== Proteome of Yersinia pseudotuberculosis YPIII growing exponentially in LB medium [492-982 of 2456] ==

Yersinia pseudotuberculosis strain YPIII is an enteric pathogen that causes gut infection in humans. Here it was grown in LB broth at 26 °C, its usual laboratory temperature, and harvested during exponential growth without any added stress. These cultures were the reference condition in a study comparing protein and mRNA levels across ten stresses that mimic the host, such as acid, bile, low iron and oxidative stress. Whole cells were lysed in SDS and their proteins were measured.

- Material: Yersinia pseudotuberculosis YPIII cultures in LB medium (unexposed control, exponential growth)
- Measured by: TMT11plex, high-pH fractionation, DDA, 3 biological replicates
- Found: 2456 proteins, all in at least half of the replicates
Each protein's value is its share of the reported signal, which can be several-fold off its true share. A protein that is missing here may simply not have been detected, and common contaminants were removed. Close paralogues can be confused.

gene	description	share (%)
tmaR	Pole-localizer protein TmaR	0.031
YPK_3765		0.031
YPK_0245		0.031
sthA	Soluble pyridine nucleotide transhydrogenase	0.031
YPK_2097	Putative glucose-6-phosphate 1-epimerase	0.031
YPK_0002	Beta sliding clamp	0.031
plsB	Glycerol-3-phosphate acyltransferase	0.031
YPK_2125	Long-chain-fatty-acid--CoA ligase	0.031
cutC	PF03932 family protein CutC	0.031
YPK_3177	Lipopolysaccharide biosynthesis protein	0.031
YPK_2553	Iron-sulfur cluster carrier protein	0.031
YPK_1954	Virulence factor	0.031
YPK_1676	Antibiotic biosynthesis monooxygenase	0.03
YPK_2777	Elongation factor P-like protein	0.03
sufS	Cysteine desulfurase	0.03
YPK_3151	Uncharacterized protein	0.03
aroC	Chorismate synthase	0.03
pdxB	Erythronate-4-phosphate dehydrogenase	0.03
aroB	3-dehydroquinate synthase	0.03
YPK_0356		0.03
YPK_0506	Lipopolysaccharide export system ATP-binding protein LptB	0.03
YPK_3178	Phosphomannomutase	0.03
YPK_1042	Protease 3	0.03
YPK_3032	Cold-shock DNA-binding domain protein	0.03
YPK_0161	Alpha-1,4 glucan phosphorylase	0.03
PIBX087		0.029
YPK_2740	serine-type D-Ala-D-Ala carboxypeptidase	0.029
YPK_4248		0.029
YPK_3583		0.029
guaC	GMP reductase	0.029
YPK_1883	Glutathione S-transferase domain	0.029
glk	Glucokinase	0.029
YPK_2959		0.029
YPK_0242	Peptidyl-prolyl cis-trans isomerase	0.029
rlmN	Dual-specificity RNA methyltransferase RlmN	0.029
YPK_2638	Mammalian cell entry related domain protein	0.029
YPK_3191	Glucose-1-phosphate cytidylyltransferase	0.029
YPK_1591		0.029
YPK_2949	Phospho-2-dehydro-3-deoxyheptonate aldolase	0.029
YPK_2035	Protein yciN	0.029
YPK_2633	endopeptidase La	0.029
proB	Glutamate 5-kinase	0.028
YPK_0838		0.028
tyrS	Tyrosine--tRNA ligase	0.028
YPK_2996	PTS system, N-acetylglucosamine-specific IIBC subunit	0.028
YPK_0490	Metalloprotease PmbA	0.028
dxr	1-deoxy-D-xylulose 5-phosphate reductoisomerase	0.028
YPK_3352		0.028
rsmH	Ribosomal RNA small subunit methyltransferase H	0.028
YPK_3627		0.028
YPK_3069	Pseudouridine synthase	0.028
YPK_4131	Uncharacterized protein	0.028
YPK_1280		0.028
eco	Ecotin	0.028
YPK_1535		0.028
fbp	Fructose-1,6-bisphosphatase class 1	0.028
YPK_3876	Stress protein	0.028
YPK_2363	NAD(P)H dehydrogenase (quinone)	0.028
YPK_1976	Short-chain dehydrogenase/reductase SDR	0.028
YPK_4178	guanosine-3',5'-bis(diphosphate) 3'-diphosphatase	0.027
YPK_0172	DNA-binding dual transcriptional regulator OmpR	0.027
purC	Phosphoribosylaminoimidazole-succinocarboxamide synthase	0.027
YPK_0115		0.027
YPK_0071	Periplasmic binding protein	0.027
YPK_3309	Acyl-coenzyme A dehydrogenase	0.027
YPK_2048	Osmotically-inducible protein Y	0.027
YPK_2091	Signal peptide peptidase SppA, 67K type	0.027
YPK_2422	Flagellar hook protein FlgE	0.027
YPK_2711	Cationic amino acid ABC transporter, periplasmic binding protein	0.027
YPK_0442	Cold shock-like protein CspB	0.027
YPK_1056	Pyrimidine/purine nucleotide 5'-monophosphate nucleosidase	0.027
YPK_3778	Peptidyl-prolyl cis-trans isomerase	0.027
YPK_0921	Thiol:disulfide interchange protein	0.027
YPK_1001	Carbonic anhydrase	0.027
YPK_2030	Aconitate hydratase	0.027
YPK_1749	Chemotaxis protein CheA	0.027
YPK_2029		0.026
YPK_2442	Oligopeptidase B	0.026
YPK_3247	Nucleotide-binding protein YPK_3247	0.026
YPK_2969	Succinate dehydrogenase iron-sulfur subunit	0.026
YPK_3351	Pseudouridine synthase	0.026
YPK_0816	Periplasmic binding protein	0.026
YPK_3409	TonB-dependent receptor	0.026
YPK_2122	Septum site-determining protein MinD	0.026
YPK_3369		0.026
YPK_4040	peptidylprolyl isomerase	0.026
YPK_3300		0.026
folE	GTP cyclohydrolase 1	0.026
YPK_3463	Penicillin-binding protein 1B	0.026
YPK_0536	Transport-associated	0.026
rlmE	Ribosomal RNA large subunit methyltransferase E	0.026
YPK_0229		0.025
malT	HTH-type transcriptional regulator MalT	0.025
YPK_2833	Methyl-accepting chemotaxis sensory transducer with Cache sensor	0.025
YPK_2685	DNA translocase FtsK	0.025
YPK_0854	Small-conductance mechanosensitive channel	0.025
YPK_2991		0.024
apt	Adenine phosphoribosyltransferase	0.024
YPK_0659		0.024
mnmE	tRNA modification GTPase MnmE	0.024
rdgC	Recombination-associated protein RdgC	0.024
YPK_3872	Stress protein	0.024
YPK_0539		0.024
mnmA	tRNA-specific 2-thiouridylase MnmA	0.024
atpC	ATP synthase epsilon chain	0.024
YPK_0859	D-3-phosphoglycerate dehydrogenase	0.024
YPK_2537	UTP--glucose-1-phosphate uridylyltransferase	0.024
YPK_2733	Glutaredoxin, GrxA family	0.024
YPK_0486	Succinic semialdehyde dehydrogenase	0.024
YPK_0445	17 kDa surface antigen	0.023
trhO	tRNA uridine(34) hydroxylase	0.023
YPK_4234	Phosphate ABC transporter, ATPase subunit	0.023
PIBX091		0.023
YPK_3802	N-acetylmuramoyl-L-alanine amidase	0.023
YPK_1031	Protein tas	0.023
YPK_3563	Type VI secretion system effector, Hcp1 family	0.023
YPK_3674	Type I restriction enzyme endonuclease subunit	0.023
YPK_1847	FeS assembly scaffold SufA	0.023
miaB	tRNA-2-methylthio-N(6)-dimethylallyladenosine synthase	0.023
YPK_3217	Acyl-CoA thioesterase 2	0.023
rlmM	Ribosomal RNA large subunit methyltransferase M	0.023
cmk	Cytidylate kinase	0.023
YPK_3449	GTP pyrophosphokinase	0.023
YPK_1349	Spermidine N(1)-acetyltransferase	0.023
YPK_1767	Uncharacterized protein	0.023
rsgA	Small ribosomal subunit biogenesis GTPase RsgA	0.023
hisG	ATP phosphoribosyltransferase	0.023
YPK_1841	Phospho-2-dehydro-3-deoxyheptonate aldolase	0.022
pyrD	Dihydroorotate dehydrogenase (quinone)	0.022
YPK_1681	Large ribosomal RNA subunit accumulation protein YceD	0.022
YPK_2376	Extracellular solute-binding protein family 3	0.022
YPK_3198		0.022
YPK_4038		0.022
YPK_4237	Extracellular solute-binding protein family 3	0.022
ureC	Urease subunit alpha	0.022
YPK_0563	NADH:flavin oxidoreductase/NADH oxidase	0.022
YPK_3514		0.022
YPK_1344		0.022
YPK_0141		0.022
YPK_1877	17 kDa surface antigen	0.022
YPK_0835	N-carbamoylputrescine amidase	0.022
YPK_2066	Oligopeptide/dipeptide ABC transporter, ATPase subunit	0.022
YPK_0643	Adenylate cyclase	0.022
YPK_1408	Sulfate ABC transporter, periplasmic sulfate-binding protein	0.022
YPK_3479	Hypoxanthine phosphoribosyltransferase	0.022
slyA	Transcriptional regulator SlyA	0.022
YPK_4031		0.021
YPK_RS17470		0.021
YPK_1181	L-aspartate oxidase	0.021
YPK_0856	Oxidative stress defense protein	0.021
YPK_0026	PTS system mannitol-specific EIICBA component	0.021
YPK_3600	UPF0246 protein YPK_3600	0.021
PIBX062		0.021
YPK_0368	Methionine synthase	0.021
PIBX065		0.021
YPK_3683		0.021
hemL	Glutamate-1-semialdehyde 2,1-aminomutase	0.021
YPK_3774	Protein ytfJ	0.021
tdh	L-threonine 3-dehydrogenase	0.021
YPK_0493		0.021
YPK_2998	N-acetylglucosamine-6-phosphate deacetylase	0.021
YPK_0672	Biopolymer transport protein ExbB	0.021
YPK_2964	Cytochrome bd ubiquinol oxidase subunit I	0.021
YPK_2068	Oligopeptide transport system permease protein OppC	0.021
YPK_4007	DNA helicase II	0.021
YPK_3075	2,5-didehydrogluconate reductase	0.021
actP	Cation/acetate symporter ActP	0.02
csrA	Translational regulator CsrA	0.02
YPK_0264	Probable ATP-binding protein YheS	0.02
YPK_4156		0.02
YPK_0120	Universal stress protein	0.02
YPK_0428	Na+/H+ antiporter	0.02
tsaD	tRNA N6-adenosine threonylcarbamoyltransferase	0.02
YPK_3522		0.02
YPK_1871	NADH:flavin oxidoreductase/NADH oxidase	0.02
YPK_3851		0.02
YPK_0533	Aerobic respiration control sensor protein	0.02
panC	Pantothenate synthetase	0.02
YPK_3182		0.02
darP	Dual-action ribosomal maturation protein DarP	0.02
rsmB	Ribosomal RNA small subunit methyltransferase B	0.02
YPK_3520		0.02
YPK_3814	Succinate dehydrogenase iron-sulfur subunit	0.02
YPK_0530	Glutamate synthase [NADPH] large chain	0.02
YPK_2656		0.02
YPK_2036	Peptidase S49 domain protein	0.02
ispH	4-hydroxy-3-methylbut-2-enyl diphosphate reductase	0.02
hfq	RNA-binding protein Hfq	0.02
lptE	LPS-assembly lipoprotein LptE	0.02
luxS	S-ribosylhomocysteine lyase	0.02
YPK_0471	Nitrilase/cyanide hydratase and apolipoprotein N-acyltransferase	0.02
YPK_0437	Glutathione S-transferase domain	0.02
YPK_2067	Oligopeptide/dipeptide ABC transporter, ATPase subunit	0.02
YPK_2786	Extracellular solute-binding protein family 5	0.02
YPK_3261		0.02
YPK_4141		0.02
YPK_0819	Probable Fe(2+)-trafficking protein	0.019
YPK_2367	Sodium/proline symporter	0.019
YPK_1558	Glutamate-pyruvate aminotransferase AlaA	0.019
YPK_1869	Lactoylglutathione lyase	0.019
YPK_2398	Flagellar protein FliL	0.019
YPK_1678	Pseudouridine synthase	0.019
folD	Bifunctional protein FolD	0.019
YPK_1048	tRNA threonylcarbamoyladenosine dehydratase	0.019
YPK_0883	CI repressor	0.019
YPK_3988		0.019
cca	Multifunctional CCA protein	0.019
flgI	Flagellar P-ring protein	0.019
yihI	Der GTPase-activating protein YihI	0.019
YPK_1081	DNA polymerase III subunit alpha	0.019
YPK_3853	Aminotransferase	0.019
YPK_2394	Flagellum-specific ATP synthase	0.019
YPK_2399	Flagellar motor switch protein FliM	0.019
pyrC	Dihydroorotase	0.019
YPK_1274		0.019
YPK_3790		0.019
YPK_1343	Exopolyphosphatase	0.019
YPK_4198	Protein yihD	0.018
YPK_2186		0.018
YPK_3728		0.018
YPK_3238	Uncharacterized lipoprotein	0.018
YPK_1377	ABC transporter related	0.018
YPK_3936		0.018
YPK_1990	DUF7916 domain-containing protein	0.018
ubiG	Ubiquinone biosynthesis O-methyltransferase	0.018
YPK_0528	Uncharacterized protein	0.018
YPK_0005	Cof-like hydrolase	0.018
YPK_3821	Lipoprotein	0.018
YPK_2487	ABC transporter related	0.018
YPK_2954		0.018
YPK_0079	Serine aminopeptidase S33 domain-containing protein	0.018
YPK_1695	Shikimate dehydrogenase substrate binding domain protein	0.018
lpxA	Acyl-[acyl-carrier-protein]--UDP-N-acetylglucosamine O-acyltransferase	0.017
YPK_3497	Nicotinate-nucleotide pyrophosphorylase [carboxylating]	0.017
YPK_4235	Phosphate-specific transport system accessory protein PhoU	0.017
gcvH	Glycine cleavage system H protein	0.017
PIBX039		0.017
YPK_0642	SH3 domain protein	0.017
YPK_2782	Cobalamin synthesis protein P47K	0.017
pyrF	Orotidine 5'-phosphate decarboxylase	0.017
YPK_1036		0.017
ilvD	Dihydroxy-acid dehydratase	0.017
deoA	Thymidine phosphorylase	0.017
pyrE	Orotate phosphoribosyltransferase	0.017
YPK_3214	Haemolysin expression modulating family protein	0.017
ribH	6,7-dimethyl-8-ribityllumazine synthase	0.017
queA	S-adenosylmethionine:tRNA ribosyltransferase-isomerase	0.017
udk	Uridine kinase	0.017
YPK_3270	Short-chain dehydrogenase/reductase SDR	0.017
YPK_3389	Cytochrome b562	0.017
YPK_3006	PhoH-like protein	0.017
YPK_3607	CreA family protein	0.017
YPK_3398	Carbohydrate uptake ABC transporter 2 (CUT2) family, periplasmic carbohydrate-binding protein	0.017
pgl	6-phosphogluconolactonase	0.017
YPK_1943	Universal stress protein E	0.017
YPK_2090	Putative NAD(P)H nitroreductase	0.017
YPK_1944	Transcriptional regulator, Crp/Fnr family	0.016
YPK_3523		0.016
YPK_4176		0.016
YPK_3008	Magnesium and cobalt efflux protein CorC	0.016
mtnN	5'-methylthioadenosine/S-adenosylhomocysteine nucleosidase	0.016
YPK_1061	Flavodoxin/nitric oxide synthase	0.016
nfuA	Fe/S biogenesis protein NfuA	0.016
YPK_1073	Zinc metalloprotease	0.016
YPK_2069	Oligopeptide transport system permease protein OppB	0.016
YPK_3299	FAD:protein FMN transferase	0.016
YPK_1513		0.016
YPK_4073		0.016
YPK_1857	Riboflavin synthase	0.016
epmA	Elongation factor P--(R)-beta-lysine ligase	0.016
YPK_2045		0.016
coaA	Pantothenate kinase	0.016
YPK_1727	NmrA family protein	0.016
YPK_3808		0.016
YPK_3181	mannose-1-phosphate guanylyltransferase	0.016
YPK_0510	Arabinose 5-phosphate isomerase	0.016
YPK_2980		0.016
YPK_2703		0.016
YPK_1693	Hydrolase, TatD family	0.016
YPK_3184	Glycosyl transferase group 1	0.016
YPK_3176		0.016
YPK_2565	Ribose/galactose/methyl galactoside import ATP-binding protein	0.016
speE	Polyamine aminopropyltransferase	0.015
YPK_1894	Phage shock protein A, PspA	0.015
rlmG	Ribosomal RNA large subunit methyltransferase G	0.015
YPK_3602	Threonine synthase	0.015
YPK_2500	Nucleoprotein/polynucleotide-associated enzyme	0.015
psd	Phosphatidylserine decarboxylase proenzyme	0.015
YPK_3859	Ferric uptake regulator, Fur family	0.015
YPK_1378	Sulfatase	0.015
YPK_2251	Ferrous iron transport protein	0.015
YPK_1563	NADH-quinone oxidoreductase subunit E	0.015
YPK_1632	Phosphomannomutase	0.015
hemE	Uroporphyrinogen decarboxylase	0.015
YPK_1189		0.015
lsrB	Autoinducer 2-binding protein LsrB	0.015
YPK_3983	DUF1820 domain-containing protein	0.015
dapE	Succinyl-diaminopimelate desuccinylase	0.015
minC	Probable septum site-determining protein MinC	0.015
add	Adenosine deaminase	0.015
PIBX090		0.015
PIBX074		0.015
YPK_2688	ABC transporter, CydDC cysteine exporter (CydDC-E) family, permease/ATP-binding protein CydD	0.015
lolA	Outer-membrane lipoprotein carrier protein	0.015
YPK_2126	Outer membrane lipoprotein, Slp family	0.015
YPK_2657		0.015
YPK_4019	HemY protein	0.015
YPK_0235	Nitrite reductase (NAD(P)H), large subunit	0.015
YPK_3891	Periplasmic binding protein	0.015
YPK_4125	Sulfate ABC transporter, periplasmic sulfate-binding protein	0.015
YPK_1942	NAD(P) transhydrogenase subunit beta	0.015
YPK_1661		0.015
YPK_0497	FG-GAP repeat protein	0.015
YPK_2683	Replication-associated recombination protein A	0.015
YPK_1974	Aldehyde Dehydrogenase	0.015
purR	HTH-type transcriptional repressor PurR	0.015
YPK_4026		0.015
YPK_4018	Uroporphyrinogen-III C-methyltransferase	0.015
YPK_1648	CRISPR-associated protein, Csy3 family	0.015
YPK_3023		0.014
YPK_2796	Nucleoid-associated protein YPK_2796	0.014
YPK_1259	Two component, sigma54 specific, transcriptional regulator, Fis family	0.014
YPK_0435	FGGY-family pentulose kinase	0.014
ribB	3,4-dihydroxy-2-butanone 4-phosphate synthase	0.014
YPK_3477	ABC transporter related	0.014
hscB	Co-chaperone protein HscB	0.014
YPK_0875	tRNA-modifying protein YgfZ	0.014
YPK_0380	ABC transporter related	0.014
YPK_2229		0.014
YPK_3072	Beta-D-glucoside glucohydrolase	0.014
purT	Formate-dependent phosphoribosylglycinamide formyltransferase	0.014
selA	L-seryl-tRNA(Sec) selenium transferase	0.014
iscA	Iron-binding protein IscA	0.014
YPK_0469	Ribonuclease G	0.014
YPK_3360	Salt-induced outer membrane protein	0.014
YPK_3935	NAD(P)H-flavin reductase	0.014
YPK_3994	Cof-like hydrolase	0.014
YPK_4029	dTDP-glucose 4,6-dehydratase	0.014
YPK_3946	DNA recombination protein RmuC	0.014
YPK_3740	D-alanyl-D-alanine carboxypeptidase/D-alanyl-D-alanine-endopeptidase	0.014
YPK_1168	Urea amidolyase related protein	0.014
YPK_0122	Phosphate transporter	0.014
YPK_4032		0.014
YPK_3646	O-antigen polymerase	0.014
YPK_3252	Polyprenyl synthetase	0.014
YPK_0249	OsmC family protein	0.013
YPK_1492	Alkylphosphonate utilization operon protein PhnA	0.013
YPK_2382	Flagellar hook-associated protein 2	0.013
YPK_3161	Thioredoxin domain	0.013
YPK_3854	Alanine racemase	0.013
YPK_3856	NADPH:quinone reductase	0.013
YPK_3344	Phospholipase D/Transphosphatidylase	0.013
YPK_0831		0.013
YPK_2865	Substrate-binding region of ABC-type glycine betaine transport system	0.013
YPK_0111	Glycerate kinase	0.013
YPK_0655	ADP-ribose pyrophosphatase	0.013
YPK_3001	asparagine synthase (glutamine-hydrolyzing)	0.013
YPK_0025	Putative lipoprotein	0.013
YPK_2836	Beta-lactamase	0.013
YPK_2516	Exodeoxyribonuclease I	0.013
YPK_0514	Mammalian cell entry related domain protein	0.013
YPK_3792		0.013
YPK_3677	Permease YjgP/YjgQ family protein	0.013
YPK_3468		0.013
YPK_4139	Glutaredoxin	0.013
rph	Ribonuclease PH	0.013
YPK_2793	Pseudouridine synthase	0.013
YPK_0863	Xaa-Pro aminopeptidase	0.013
YPK_1554	HAD-superfamily hydrolase, subfamily IA, variant 3	0.013
YPK_2874	DUF1456 family protein	0.013
sufE	Cysteine desulfuration protein SufE	0.013
pyrB	Aspartate carbamoyltransferase catalytic subunit	0.013
engB	Probable GTP-binding protein EngB	0.013
YPK_2854	YfaZ family protein	0.013
YPK_3421	Alcohol dehydrogenase zinc-binding domain protein	0.012
YPK_3943		0.012
murG	UDP-N-acetylglucosamine--N-acetylmuramyl-(pentapeptide) pyrophosphoryl-undecaprenol N-acetylglucosamine transferase	0.012
YPK_3769	Translocation and assembly module TamB C-terminal domain-containing protein	0.012
deoC	Deoxyribose-phosphate aldolase	0.012
YPK_1532	Dihydrofolate synthase/folylpolyglutamate synthase	0.012
YPK_0784	IucA/IucC family protein	0.012
ispF	2-C-methyl-D-erythritol 2,4-cyclodiphosphate synthase	0.012
uvrB	UvrABC system protein B	0.012
YPK_0968	Maltodextrin-binding protein	0.012
rlmF	Ribosomal RNA large subunit methyltransferase F	0.012
YPK_1449	Curli production assembly/transport component CsgG	0.012
YPK_1557	5'-deoxynucleotidase YPK_1557	0.012
mtlD	Mannitol-1-phosphate 5-dehydrogenase	0.012
YPK_0034	Methyl-accepting chemotaxis sensory transducer	0.012
YPK_2963	Cytochrome d ubiquinol oxidase, subunit II	0.012
ung	Uracil-DNA glycosylase	0.012
YPK_0382	Maltose operon periplasmic	0.012
YPK_3180	Glycosyl transferase family 2	0.012
YPK_1553	UPF0304 protein YPK_1553	0.012
YPK_2416		0.012
YPK_3014	Zinc ribbon-containing protein	0.012
YPK_1760	N-acetylmuramoyl-L-alanine amidase	0.012
YPK_3019		0.012
YPK_0048	Multidrug transporter MdfA	0.012
YPK_3105	PIN domain-containing protein	0.012
YPK_2708	Putative lipoprotein	0.012
YPK_1696	Histidine triad (HIT) protein	0.012
YPK_0268	Peptidyl-prolyl cis-trans isomerase	0.012
YPK_0661	NADPH:quinone oxidoreductase MdaB	0.012
YPK_0540		0.012
gpsA	Glycerol-3-phosphate dehydrogenase [NAD(P)+]	0.012
YPK_3976		0.012
lsrF	3-hydroxy-5-phosphonooxypentane-2,4-dione thiolase	0.012
panB	3-methyl-2-oxobutanoate hydroxymethyltransferase	0.012
YPK_1096	D-methionine ABC transporter, ATPase subunit	0.012
YPK_1400	Dihydrodipicolinate synthetase	0.012
YPK_3356	T-protein	0.012
YPK_2040	Sua5/YciO/YrdC/YwlC family protein	0.012
YPK_0521	Z-ring associated protein G	0.012
YPK_0088	4-phytase	0.012
YPK_0507		0.011
YPK_3758	Octaprenyl diphosphate synthase	0.011
YPK_2017	Carbon starvation protein CstA	0.011
YPK_1101	Aldo/keto reductase	0.011
pyrI	Aspartate carbamoyltransferase regulatory chain	0.011
YPK_1441	Aldo/keto reductase	0.011
YPK_0157	Transcriptional regulator, DeoR family	0.011
YPK_0519	Serine endoprotease DegS	0.011
YPK_0162	4-alpha-glucanotransferase	0.011
xseA	Exodeoxyribonuclease 7 large subunit	0.011
trmA	tRNA/tmRNA (uracil-C(5))-methyltransferase	0.011
YPK_1571	NADH-quinone oxidoreductase subunit M	0.011
YPK_2852	CinA-like protein	0.011
YPK_0652	UPF0441 protein YPK_0652	0.011
YPK_0663	1-acyl-sn-glycerol-3-phosphate acyltransferase	0.011
YPK_2124		0.011
YPK_2049	Outer membrane protein W	0.011
YPK_3338	Efflux pump membrane protein	0.011
YPK_RS10805		0.011
YPK_3559	Type VI secretion ATPase, ClpV1 family	0.011
YPK_2204	Ribose/galactose isomerase	0.011
YPK_3881	Uncharacterized protein	0.011
YPK_2025	Arc-like DNA binding domain-containing protein	0.011
YPK_2118	Fumarylacetoacetate (FAA) hydrolase	0.011
dcd	dCTP deaminase	0.011
YPK_0494	Alpha,alpha-phosphotrehalase	0.011
cysI	Sulfite reductase [NADPH] hemoprotein beta-component	0.011
YPK_3977	Cell division protein FtsX	0.011
YPK_0466	Cell shape-determining protein MreC	0.011
YPK_1656	Acyl-homoserine-lactone synthase	0.011
nqrD	Na(+)-translocating NADH-quinone reductase subunit D	0.011
YPK_0558		0.011
truD	tRNA pseudouridine synthase D	0.011
YPK_2176	SirB1 protein	0.011
speD	S-adenosylmethionine decarboxylase proenzyme	0.011
YPK_2654	Peptidoglycan-binding domain 1 protein	0.011
YPK_3598	Molybdopterin adenylyltransferase	0.011
YPK_4102		0.011
YPK_0503	Nitrogen regulatory protein	0.011
hflD	High frequency lysogenization protein HflD homolog	0.011
YPK_0792	Acyl-homoserine-lactone synthase	0.011
YPK_2089		0.011
YPK_2165	Probable phosphatase YPK_2165	0.011
galK	Galactokinase	0.011
YPK_1356		0.011
rnfC	Ion-translocating oxidoreductase complex subunit C	0.011
YPK_4059		0.011
YPK_0313	Trk system potassium uptake protein TrkA	0.011
YPK_3237	DNA-binding transcriptional regulator BolA	0.011
hutI	Imidazolonepropionase	0.011
YPK_0432	ABC transporter related	0.01
YPK_1757		0.01
YPK_3656	Glycoprotein/receptor	0.01
mutL	DNA mismatch repair protein MutL	0.01
YPK_0865	Ubiquinone biosynthesis hydroxylase, UbiH/UbiF/VisC/COQ6 family	0.01
YPK_3508	8-oxo-dGTP diphosphatase	0.01
YPK_0559	Oxidoreductase domain protein	0.01
YPK_3013	ABC transporter related	0.01
YPK_0227		0.01
YPK_1845	D-2-hydroxyglutarate dehydrogenase	0.01
gpmB	Probable phosphoglycerate mutase GpmB	0.01
YPK_0064	GmrSD restriction endonucleases N-terminal domain-containing protein	0.01
ureA	Urease subunit gamma	0.01
YPK_1542	NAD-dependent epimerase/dehydratase	0.01
YPK_2059	Uncharacterized protein	0.01
YPK_3819	L-lysine 2,3-aminomutase	0.01
YPK_2431		0.01
dadA	D-amino acid dehydrogenase	0.01
YPK_4132	Transcriptional regulatory protein CpxR	0.01
YPK_4028	Glucose-1-phosphate thymidylyltransferase	0.01
rodZ	Cytoskeleton protein RodZ	0.01
YPK_1815	Periplasmic solute binding protein	0.01
YPK_4149	3-deoxy-D-manno-octulosonic acid transferase	0.01
PIBX086		0.01
YPK_0811	ornithine decarboxylase	0.01
diaA	DnaA initiator-associating protein DiaA	0.01